Threonylcarbamoyl-AMP synthase (At3g01920) in Arabidopsis thaliana

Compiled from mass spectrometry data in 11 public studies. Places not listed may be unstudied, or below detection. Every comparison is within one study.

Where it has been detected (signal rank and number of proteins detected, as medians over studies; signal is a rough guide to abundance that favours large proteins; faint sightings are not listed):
- shoot: #2200 of 3700 (1 study)
- seedling: #3500 of 6300 (3 studies, 2900 to 4300)
- whole plant: #3200 of 4900 (3 studies, 2400 to 4400)
- seed: #5300 of 7800 (1 study)

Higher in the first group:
- 12-day-old Arabidopsis thaliana seedlings | snap33-1 mutant vs wild type | 2× (n=3)

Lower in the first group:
- leaves of mature rosette of Arabidopsis thaliana | ciaf1-1 mutant vs wild type Col-0 | 1.3× (n=2)
- leaves of 28-day-old Arabidopsis thaliana plants | pNHP2 line vs wild type | 1.6× (n=3)
- seedlings of Arabidopsis thaliana Col-0 | 150 mM NaCl for 2 days vs untreated, in Col-0 | quantified only in Col-0 control (n=3)
- Arabidopsis thaliana plants | carbon starvation vs control with carbon, in atg7 knockout | 2× (n=4)